## Competition of fendiline photoprobe labelling by excess parent compound CB-F-109 in Acinetobacter baumannii

Cultures of A. baumannii were pre-treated with the antibacterial fendiline analogue CB-F-109 at eight times its minimal inhibitory concentration. A photoreactive probe version was then added at the inhibitory concentration and crosslinked by UV. Proteins whose probe labelling falls when the parent compound is present are candidates for specific binding sites, and labelled proteins were enriched on streptavidin beads.

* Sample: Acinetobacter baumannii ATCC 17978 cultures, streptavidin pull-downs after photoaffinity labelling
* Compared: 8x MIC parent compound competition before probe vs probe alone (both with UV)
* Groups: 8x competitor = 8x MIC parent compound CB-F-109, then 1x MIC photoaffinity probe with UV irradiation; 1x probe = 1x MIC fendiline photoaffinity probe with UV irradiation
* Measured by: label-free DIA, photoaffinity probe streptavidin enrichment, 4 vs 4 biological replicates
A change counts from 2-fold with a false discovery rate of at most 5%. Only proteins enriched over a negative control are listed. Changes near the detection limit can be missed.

Of 1096 proteins tested, 1 was higher and 25 lower in “8x competitor” than in “1x probe”.

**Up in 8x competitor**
* AUO97_18395 (Beta-lactamase family protein)  68×, q=3e-06

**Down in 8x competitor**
* A0141_RS10940 (ABC transporter permease)  15×, q=0.0004
* A7M90_04760 (EsvE2)  12×, q=0.01
* AUO97_02645 (Recombinase)  6.2×, q=0.001
* AB945B12_00261 (Oxidoreductase)  5.2×, q=0.0007
* rodA (Peptidoglycan glycosyltransferase MrdB)  5.1×, q=0.01
* ftsL (Cell division protein FtsL)  4.7×, q=0.02
* A7M90_10930 (ATPase)  4.6×, q=0.03
* czcA_1 (Cation transporter)  3.5×, q=0.04
* AB945B12_01453 (Membrane protein)  3.5×, q=0.02
* AUO97_05195 (Uncharacterized protein)  3.5×, q=0.03
* yhjE_1 (MFS transporter)  3.3×, q=0.02
* wza (Outer membrane protein)  3.3×, q=0.002
* A0141_RS14580 (DUF4339 domain-containing protein)  3.2×, q=0.009
* bfmS (histidine kinase)  3.1×, q=0.03
* oprB_1 (Porin)  2.7×, q=0.04
* A1E89_RS10865 (Hemolysin)  2.6×, q=0.03
* AUO97_08895 (Alpha/beta hydrolase)  2.6×, q=0.009
* dsbG  2.6×, q=0.03
* ACX61_19095 (Uncharacterized protein)  2.5×, q=0.02
* htpX (Protease HtpX)  2.5×, q=0.02
* sstT (Serine/threonine transporter SstT)  2.4×, q=0.04
* purP (Guanine permease)  2.4×, q=0.04
* blc (Outer membrane lipoprotein Blc)  2.1×, q=0.04
* ecnB (Entericidin)  2×, q=0.009

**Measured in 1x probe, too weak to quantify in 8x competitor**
* AUO97_01320 (Uncharacterized protein)  4/4 replicates

Proteins displaced by the parent compound are mostly envelope proteins, including an ABC transporter permease, the peptidoglycan glycosyltransferase RodA, the cell division protein FtsL, the sensor kinase BfmS, a porin and several transporters. A beta-lactamase family protein instead rose strongly in the pull-downs after pre-treatment, and the reason is not clear from the design.